# G-rich sequence factor 1 (GRSF1), Homo sapiens (entries 1 to 233 of 934)

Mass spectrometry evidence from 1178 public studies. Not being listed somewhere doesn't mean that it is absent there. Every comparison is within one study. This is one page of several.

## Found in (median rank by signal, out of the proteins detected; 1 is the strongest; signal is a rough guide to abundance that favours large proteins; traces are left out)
  SK-MEL-2 cells | #460 of 6600 (1 study)
  D283 Med cells | #580 of 9600 (1 study)
  naive pluripotent stem cells | #400 of 4300 (1 study)
  GP2d cells | #480 of 6200 (1 study)
  lymphoma cell lines | #580 of 9100 (1 study)
  BeWo b30 cells | #440 of 4000 (1 study)
  NCI-H929 cells | #660 of 8500 (1 study)
  786-O cells | #320 of 1600 (1 study)
  epithelial cells | #420 of 2900 (1 study)
  SU.86.86 cells | #730 of 7900 (1 study)
  Hep3B2.1-7 cells | #680 of 6600 (1 study)
  AGS cells | #630 of 5300 (3 studies, 560 to 1200)
  BLM cells | #760 of 7700 (1 study)
  PEO1 cells | #740 of 6300 (1 study)
  trophoblast stem cells | #670 of 5200 (2 studies, 580 to 760)
  HEK293A cells | #640 of 4400 (1 study)
  SF188 cells | #510 of 2800 (1 study)
  Huh7 xenograft tumor (Homo sapiens with Mus musculus) | #640 of 4400 (1 study)
  SNU-423 cells | #800 of 6600 (1 study)
  KBM-7 cells | #870 of 7500 (1 study)
  stem cell-derived islets | #700 of 4700 (1 study)
  HAP1 cells | #860 of 7000 (12 studies, middle half 750 to 1000)
  NCI-H23 cells | #760 of 5400 (2 studies, 540 to 980)
  HCT-15 cells | #790 of 5900 (2 studies, 250 to 1300)
  JJN-3 cells | #980 of 8400 (1 study)
  OMM2.3 cells | #610 of 3300 (1 study)
  hTERT RPE-1 cells | #940 of 7100 (3 studies, 940 to 2200)
  cancer cell lines | #940 of 6900 (2 studies, 680 to 1200)
  QBI-293 cells | #940 of 7000 (1 study)
  EBC-1 cells | #800 of 5000 (2 studies, 350 to 1200)
  HD-MB03 cells | #750 of 4300 (2 studies, 510 to 990)
  A2780 cells | #980 of 7300 (3 studies, 810 to 1300)
  embryonic stem cells | #960 of 7100 (6 studies, 540 to 1700)
  SNU-C5 cells (Homo sapiens with Escherichia coli) | #1100 of 9100 (1 study)
  LX-2 cells | #980 of 7300 (2 studies, 690 to 1300)
  JHOC-5 cells | #950 of 6900 (2 studies, 790 to 1100)
  MEL202 R625G-DEG cells | #1000 of 7900 (1 study)
  LS180 cells | #1200 of 11000 (1 study)
  HEK293 Flp-In cells | #1100 of 8400 (1 study)
  RH36 cells | #760 of 4300 (1 study)
  RC-K8 cells | #1000 of 7800 (1 study)
  type 2 skeletal muscle fibers | #520 of 1900 (1 study)
  Caki-1 cells | #560 of 2200 (3 studies, 500 to 840)
  OV231 cells | #1000 of 7200 (1 study)
  SNU-C5 cells | #1100 of 8000 (1 study)
  MFM223 and MDA-MB-231 cells | #1000 of 6900 (1 study)
  SU-DIPGXIII cells | #620 of 2600 (1 study)
  prostate cancer cells | #810 of 4500 (4 studies, 510 to 1300)
  HSC-6 cells | #690 of 3200 (1 study)
  GSC456 glioblastoma stem cells | #1000 of 7000 (1 study)
  glioblastoma cells | #990 of 6400 (5 studies, 720 to 4000)
  HCT116 cells | #880 of 5100 (34 studies, middle half 620 to 1100)
  monocyte-derived mature dendritic cells | #780 of 3900 (1 study)
  trophectoderm-like cells | #1200 of 8600 (1 study)
  HT-29 cells | #1100 of 7100 (6 studies, 660 to 2200)
  HEK293 cells | #970 of 5900 (49 studies, middle half 790 to 1400)
  RKO cells | #910 of 5200 (9 studies, middle half 800 to 1100)
  gastric cancer cell lines | #1100 of 7500 (1 study)
  T-ALL cells | #870 of 4800 (2 studies, 860 to 890)
  adipose-derived stem cells | #700 of 3100 (1 study)
  Flp-In 293 cells | #1100 of 7700 (1 study)
  Huh7 cells | #1100 of 7200 (11 studies, middle half 780 to 1400)
  CD4+ T cells | #1100 of 7700 (3 studies, 840 to 2300)
  MDA-MB-231-LM2 cells | #960 of 5600 (1 study)
  NIH:OVCAR-3 cells | #910 of 4900 (1 study)
  293T cells (Homo sapiens with Severe acute respiratory syndrome coronavirus 2) | #1100 of 7600 (1 study)
  VL-17A cells | #1000 of 6100 (1 study)
  SCC-25 cells | #740 of 3300 (1 study)
  N/TERT-1 keratinocytes | #1100 of 6900 (1 study)
  mature monocyte-derived dendritic cells | #810 of 3800 (1 study)
  CD4+ CAR-T cells | #940 of 5100 (1 study)
  H1975 cells | #730 of 3000 (1 study)
  PC-3 cells | #1000 of 5800 (10 studies, middle half 860 to 1400)
  SK-MEL-28 cells | #1100 of 7000 (2 studies, 910 to 1300)
  OCI-Ly1 cells | #1200 of 7900 (1 study)
  mammary epithelial and breast cancer cell lines | #880 of 4300 (1 study)
  hESC-derived organoids | #1100 of 7200 (1 study)
  1321N1 cells | #1400 of 11000 (1 study)
  HPNE cells | #950 of 4900 (1 study)
  hematopoietic stem cells | #800 of 3500 (1 study)
  KYSE-270 cells | #1200 of 8300 (1 study)
  A549-ACE2 cells (Homo sapiens with Severe acute respiratory syndrome coronavirus 2) | #1000 of 5700 (3 studies, 780 to 1400)
  DLD-1 cells | #900 of 4200 (8 studies, middle half 790 to 1400)
  451Lu cells | #870 of 4000 (1 study)
  HSMM-C3 cells | #890 of 4100 (1 study)
  RD cells | #1200 of 7700 (2 studies, 800 to 1600)
  Expi293F cells | #810 of 3400 (1 study)
  LS1034 cells | #1200 of 7900 (1 study)
  LS174T cells | #960 of 4700 (2 studies, 810 to 1100)
  HEL cells | #1000 of 5500 (1 study)
  U2OS cells | #970 of 4800 (20 studies, middle half 660 to 1100)
  LUHMES cells | #970 of 4700 (2 studies, 870 to 1100)
  OECM-1 cells | #1200 of 6700 (1 study)
  glioblastoma primary cells | #800 of 3200 (1 study)
  WM-266-4 cells | #700 of 2500 (1 study)
  SET-2 cells | #1100 of 5900 (1 study)
  K029A cells | #1200 of 6600 (1 study)
  B-ALL cells | #610 of 1800 (1 study)
  germinal vesicle oocytes | #1100 of 6000 (1 study)
  NCI-H1975 cells | #1100 of 5500 (2 studies, 1000 to 1100)
  blastocyst | #1100 of 5800 (1 study)
  SCaBER cells | #1100 of 5400 (1 study)
  HT-1080 cells | #1000 of 5000 (5 studies, 500 to 2900)
  BE(2)-C cells | #1100 of 5400 (2 studies, 580 to 1600)
  neural progenitor cells | #1200 of 7300 (3 studies, 650 to 2200)
  U251 cells | #1100 of 5400 (3 studies, 640 to 1200)
  TIG-3 cells | #1200 of 6700 (1 study)
  MIA PaCa-2 cells | #1000 of 5200 (12 studies, middle half 910 to 1100)
  HL-60 cells | #1100 of 5700 (3 studies, 800 to 3700)
  LNCaP cells | #1000 of 5000 (8 studies, middle half 770 to 1300)
  SW480 cells | #1200 of 6500 (9 studies, middle half 930 to 1300)
  SK-N-SH cells | #840 of 3300 (1 study)
  Huh7 cells (Homo sapiens with Severe acute respiratory syndrome coronavirus 2) | #1100 of 5900 (2 studies, 1000 to 1200)
  MOLT-4 cells | #1100 of 5600 (2 studies, 810 to 1400)
  VCaP cells | #1200 of 6300 (2 studies, 1000 to 1300)
  A549-ACE2 cells (Homo sapiens with Severe acute respiratory syndrome-related coronavirus) | #1100 of 5700 (1 study)
  293T cells | #1100 of 5400 (2 studies)
  A549 cells (Homo sapiens with Human adenovirus C serotype 5) | #1100 of 5600 (1 study)
  ERα-CALUX cells | #1000 of 4700 (1 study)
  induced pluripotent stem cells | #1300 of 7000 (20 studies, middle half 760 to 1400)
  mature monocyte-derived dendritic cells (Homo sapiens with human herpesvirus 1) | #940 of 3800 (1 study)
  ovarian clear cell carcinoma cells | #1200 of 6100 (1 study)
  neural stem cells | #1400 of 8400 (2 studies, 1200 to 1600)
  MelJuSo cells | #1100 of 5000 (2 studies, 400 to 1800)
  SEM cells | #1400 of 8100 (1 study)
  NT2 cells | #1200 of 6100 (2 studies, 860 to 1600)
  CuFi-5 cells | #940 of 3700 (1 study)
  SW620 cells | #1300 of 6500 (5 studies, 680 to 1500)
  TT cells | #1400 of 8100 (1 study)
  CD8+ CAR-T cells | #1200 of 6400 (1 study)
  A549-ACE2 cells | #1200 of 5700 (3 studies, 820 to 1200)
  LNCaP AI cells | #1300 of 6700 (1 study)
  Jurkat cells | #1200 of 6200 (17 studies, middle half 970 to 1700)
  NCI-H838 cells | #880 of 3100 (1 study)
  HEK293T cells | #1200 of 5300 (44 studies, middle half 940 to 1500)
  BT-474 cells | #1200 of 5800 (4 studies, 910 to 1300)
  NALM-6 cells | #1400 of 8100 (1 study)
  KM12SM cells | #1300 of 6700 (1 study)
  K562 cells | #1300 of 6100 (21 studies, middle half 920 to 1500)
  LPS141 cells | #1300 of 6600 (1 study)
  SK-MEL-147 cells | #1400 of 8000 (1 study)
  WM239A cells | #1400 of 7200 (1 study)
  ES-2 cells | #1100 of 4800 (1 study)
  Calu-3 cells | #1400 of 7400 (2 studies, 1100 to 1700)
  MCF10A cells | #1200 of 6000 (8 studies, middle half 870 to 1700)
  MCF-7 cells | #1100 of 4600 (30 studies, middle half 930 to 1400)
  SK-BR-3 cells | #1200 of 5600 (3 studies, 510 to 1300)
  N/TERT keratinocytes | #1100 of 4700 (1 study)
  IGROV1 cells | #1200 of 5200 (1 study)
  Panc-1 cells | #1300 of 5900 (7 studies, 600 to 1900)
  PEER cells | #960 of 3400 (1 study)
  cultured breast cell line | #1400 of 6900 (1 study)
  T-REx-293 cells | #1400 of 7100 (2 studies, 1200 to 1600)
  BT-549 cells | #1300 of 5900 (4 studies, 1100 to 1600)
  DU145 cells | #1300 of 6200 (2 studies, 1200 to 1400)
  NB1 cells | #1500 of 8300 (2 studies, 1300 to 1700)
  1BR3-hTERT cells | #1400 of 7400 (1 study)
  ChiPS4 cells | #1000 of 3900 (1 study)
  H460 cells | #1100 of 4800 (2 studies, 810 to 1500)
  giant cell tumor of bone cells | #1400 of 7000 (1 study)
  Huh7 cells (Homo sapiens with SARS coronavirus) | #1300 of 6500 (1 study)
  urothelial cells (Homo sapiens with BK polyomavirus) | #1400 of 7500 (1 study)
  OPM-2 cells | #1500 of 8100 (1 study)
  EGI-1 cells | #1300 of 5800 (1 study)
  SKM-1 cells | #1300 of 6000 (1 study)
  EOL-1 cells | #1300 of 5900 (1 study)
  SK-N-BE(2)-C cells | #1200 of 4700 (1 study)
  iPSC-derived cardiac cells | #1400 of 6800 (1 study)
  cervical squamous cell carcinoma cells | #1300 of 6300 (1 study)
  OVCAR-8 cells | #1300 of 6000 (3 studies, 650 to 1600)
  Hs 578T cells | #1300 of 5600 (2 studies, 1100 to 1500)
  SH-SY5Y cells | #1400 of 7100 (15 studies, middle half 970 to 1800)
  1411H cells | #780 of 2100 (1 study)
  A549 cells (Homo sapiens with Influenza A virus) | #1400 of 7100 (4 studies, 940 to 1900)
  SK-N-SH cells (Homo sapiens with West Nile virus) | #970 of 3200 (1 study)
  CCRF-CEM cells | #1000 of 3600 (1 study)
  cultured cancer cells | #1600 of 8300 (1 study)
  A1847 cells | #1100 of 4400 (1 study)
  KG-1a cells | #1300 of 6000 (1 study)
  kidney tubulointerstitium | #1400 of 6800 (1 study)
  OVCAR-3 cells | #1500 of 7300 (3 studies, 690 to 1500)
  MD55A3 cells | #1500 of 7700 (1 study)
  SIG-M5 cells | #1300 of 5800 (1 study)
  renal proximal tubular epithelial cells | #1500 of 7500 (1 study)
  fibroblasts (Homo sapiens with human cytomegalovirus) | #1400 of 6600 (1 study)
  Patu-T cells | #910 of 2800 (1 study)
  cholangiocytes | #1500 of 7500 (1 study)
  LM2 cells | #1500 of 7400 (1 study)
  urothelial cells | #1500 of 7500 (1 study)
  Huh7 cells (Homo sapiens with MERS coronavirus) | #1400 of 6900 (1 study)
  BT12 cells | #840 of 2400 (1 study)
  fibroblasts | #1300 of 5700 (6 studies, 690 to 3000)
  MOLT-16 cells | #1000 of 3400 (1 study)
  pancreatic cancer cells | #1400 of 6300 (3 studies, 880 to 1700)
  MM6 cells | #1300 of 5900 (1 study)
  renal proximal tubular epithelial cells (Homo sapiens with BK polyomavirus) | #1500 of 7500 (1 study)
  dermal microvascular endothelial cells | #1400 of 6700 (2 studies, 1400 to 1500)
  NCI-H292 cells | #1400 of 6000 (1 study)
  glioblastoma stem cells | #950 of 2900 (2 studies, 610 to 1300)
  synovial fibroblasts | #1100 of 4100 (2 studies, 670 to 1600)
  Caki-2 cells | #1000 of 3300 (1 study)
  PL-21 cells | #1300 of 5700 (1 study)
  iPSC-derived cardiomyocytes | #1400 of 6000 (7 studies, 1100 to 2200)
  NCI-H1568 cells | #1500 of 7200 (1 study)
  colon cancer cells | #1400 of 6100 (1 study)
  A549 cells (Homo sapiens with Influenza B virus) | #1300 of 5300 (1 study)
  SK-N-SH cells (Homo sapiens with Severe acute respiratory syndrome coronavirus 2) | #1200 of 4600 (1 study)
  ACH-3P cells | #910 of 2600 (1 study)
  Ishikawa cells | #1300 of 5400 (2 studies)
  NCI-H2030 cells | #1300 of 5600 (2 studies, 1200 to 1500)
  Merkel cell carcinoma xenograft tumor (Homo sapiens with Mus musculus) | #1800 of 11000 (1 study)
  iPS cells | #1100 of 3800 (4 studies, 820 to 1400)
  SUM159PT cells | #1300 of 5600 (6 studies, 880 to 3800)
  H9 embryonic stem cells | #1200 of 4600 (1 study)
  ALL-SIL cells | #1000 of 3300 (1 study)
  differentiated neurons | #1000 of 3200 (1 study)
  skin tumor | #1500 of 6500 (1 study)
  MDA-MB-231 cells | #1200 of 4300 (36 studies, middle half 1000 to 1600)
  2-cell embryo | #1400 of 6100 (1 study)
  SW48 cells | #1100 of 3400 (1 study)
  Mono-Mac-6 cells | #1400 of 6000 (1 study)
  monocyte-derived mature dendritic cells (Homo sapiens with Human alphaherpesvirus 2) | #1100 of 3900 (1 study)
  A431 cells | #1400 of 6200 (4 studies, 1000 to 1900)
  A549 cells | #1500 of 6300 (28 studies, middle half 1100 to 1700)
  granulosa cells | #1200 of 4000 (4 studies, 820 to 1300)
  jejunal enteroids | #1500 of 6700 (1 study)
  MDA-MB-435 cells | #830 of 2000 (1 study)
  A-498 cells | #1400 of 5300 (2 studies, 1100 to 1600)
  SK-N-SH cells (Homo sapiens with Japanese encephalitis virus) | #1000 of 3200 (1 study)
  AC16 cells | #1500 of 6500 (2 studies, 1400 to 1600)
  astrocytes (Homo sapiens with Human immunodeficiency virus 1 with Severe acute respiratory syndrome coronavirus 2) | #1400 of 5600 (1 study)
  pericytes (Homo sapiens with Human immunodeficiency virus 1 with Severe acute respiratory syndrome coronavirus 2) | #1500 of 6500 (1 study)
  ACHN cells | #1100 of 3400 (1 study)